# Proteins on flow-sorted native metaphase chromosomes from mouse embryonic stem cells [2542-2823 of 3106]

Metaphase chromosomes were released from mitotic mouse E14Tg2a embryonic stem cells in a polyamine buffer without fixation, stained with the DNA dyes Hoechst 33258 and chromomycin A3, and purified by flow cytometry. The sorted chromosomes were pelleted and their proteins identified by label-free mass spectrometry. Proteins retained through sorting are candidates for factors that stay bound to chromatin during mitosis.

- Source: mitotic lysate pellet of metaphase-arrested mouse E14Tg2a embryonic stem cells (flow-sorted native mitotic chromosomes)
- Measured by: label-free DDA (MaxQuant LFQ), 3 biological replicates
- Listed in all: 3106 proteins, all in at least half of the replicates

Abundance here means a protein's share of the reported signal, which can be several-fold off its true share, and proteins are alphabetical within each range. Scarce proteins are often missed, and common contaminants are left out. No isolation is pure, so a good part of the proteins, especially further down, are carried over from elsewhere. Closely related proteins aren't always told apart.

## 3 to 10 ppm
- Abcb7
- Abhd12
- Aim2
- Aldh3a2
- Aldh6a1
- Ambra1
- Amn
- Apool
- Arf6
- Armc8
- Arpc5
- Ascc2
- Atp5mg
- Atp6v0a1
- Aurkc
- Bri3bp
- Btf3l4
- Calcoco1
- Capn1
- Carm1
- Cars1
- Cbx2
- Cdc23
- Cdk17
- Cdk2
- Cep164
- Cep43
- Cfap20
- Chaf1b
- Chmp7
- Chordc1
- Ciao2b
- Ciapin1
- Cir1
- Cirbp
- Clns1a
- Cmpk1
- Cnot11
- Cnpy2
- Cops7a
- Coq3
- Coq5
- Cox15
- Cpne1
- Cpox
- Cpt2
- Cstf2
- Ctc1
- Ctsa
- Ctsd
- Ctu2
- Cyth2
- Dars2
- Dcaf8
- Ddi2
- Dhodh
- Dhx33
- Dnd1
- Dpp3
- Dynlt1
- E2f4
- E2f6
- Eefsec
- Emc7
- Enox1
- Eppk1
- Ercc3
- Exoc1
- Fads2
- Fam3c
- Fastkd2
- Fbxl6
- Fkbp10
- Fkbp11
- Flot1
- Fubp1
- Gaa
- Gabarapl2
- Gemin8
- Gfpt1
- Gna11
- Golga3
- Gpc4
- Gpr107
- Gpt2
- Gsn
- Gtf3c2
- Hars1
- Haus4
- Hdgf
- Hmox2
- Hpf1
- Hsbp1
- Hsd17b11
- Hyls1
- Icam1
- Ide
- Ifrd1
- Inip
- Ints10
- IntS13
- Ints5
- Ints9
- Ipo8
- Iqcb1
- Iqgap2
- Irf2bp1
- Katna1
- Kdm4c
- Kdm6a/Uty
- Kif15
- Lemd2
- Letm1
- Lgals9
- Lman2
- Maco1
- Magi1
- Mapre1
- Marf1
- Mat2b
- Med17
- Mepce
- Metap1
- Mfge8
- Mfsd10
- Mia3
- Mier3
- Mkrn2
- Mmtag2
- Mrpl13
- Mrpl19
- Mrpl38
- Mrpl47
- Mrpl55
- Mrps15
- Mrps18b
- Mrps2
- Mrps24
- Mrps25
- Mrps26
- Mrps34
- Mtx1
- Myof
- Mzt2
- Naa35
- Nans
- Naxd
- Ncbp3
- Nelfcd
- Nelfe
- Nme1
- Nosip
- Nsd3
- Nsdhl
- Nsfl1c
- Nsun4
- Nubp2
- Nucb1
- Nudcd2
- Nutf2
- Odc1
- Oga
- Pals2
- Patj
- Pcgf2
- Pdap1
- Pdhx
- Pdia4
- Pebp1
- Phf21a
- Phpt1
- Picalm
- Pigs
- Pik3c2a
- Pimreg
- Pin1
- Pkn2
- Plcb3
- Plod2
- Plod3
- Pmpca
- Pmvk
- Pola2
- Polr3d
- Por
- Ppp1r18
- Ppp1r7
- Prdx5
- Preb
- Prkdc
- Prmt1
- Prr11
- Psat1
- Psma1
- Psmb2
- Psmd5
- Ptpn23
- Pttg1
- Pus1
- Q3U6N9 UPF0488 protein C8orf33 homolog
- Q80WR5 UPF0688 protein C1orf174 homolog
- Rab5a
- Rab6a/Rab6b
- Rbpms
- Rhbdf2
- Rheb
- Ripk3
- Rnf41
- Rrm2
- Rtf1
- Sacm1l
- Scpep1
- Shmt1
- Sirt1
- Slc12a4
- Slc25a10
- Slc25a22
- Smndc1
- Smpdl3b
- Snrpb/Snrpn
- Snx27
- Sox17
- Specc1
- Spry4
- Srp9
- Stk4
- Stub1
- Stx3
- Sumo2
- Supv3l1
- Tada3
- Taf1c
- Talpid3
- Tbcd
- Tdg
- Thoc5
- Thoc6
- Thoc7
- Thumpd1
- Tigar
- Tk1
- Tmem214
- Tnrc6a
- Tor2a
- Tox4
- Tpd52l2
- Triobp
- Trip4
- Tsg101
- Ttf2
- Tubb1
- Txnl1
- Uba6
- Ube2o
- Ube3a
- Ube4b
- Ubxn1
- Uchl3/Uchl4
- Uimc1
- Unc119b
- Usf2
- Usp4
- Vasp
- Vbp1
- Virma
- Vwa8
- Wdr11
- Wnk1
- Wrnip1
- Xpnpep1
- Ythdc2
- Zbtb1
- Zc3h15
- Zc3hav1
- Zcchc8
- Zdhhc13
- Zdhhc5
- Zfp809
- Znf48
- Znf496
- Znf516
- Znf800